# Gallus gallus TNNT3 (Troponin T, fast skeletal muscle isoforms) [A0A3S5ZPU4]

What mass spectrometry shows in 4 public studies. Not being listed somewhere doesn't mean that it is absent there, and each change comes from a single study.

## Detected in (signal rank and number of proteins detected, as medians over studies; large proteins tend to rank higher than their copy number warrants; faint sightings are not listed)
* breast muscle [no. 35 of 840 (2 studies, 22 to 48)]

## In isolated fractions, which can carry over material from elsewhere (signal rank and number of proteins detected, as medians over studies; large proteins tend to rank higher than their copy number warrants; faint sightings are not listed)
* pectoralis major muscle, sarcoplasmic reticulum [no. 220 of 1700 (1 study)]

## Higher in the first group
* day 6 vs day 1 of chondrogenic culture — chondrogenic micromass cultures from chicken embryonic limb bud chondroprogenitor cells — 1.9-fold (n=3)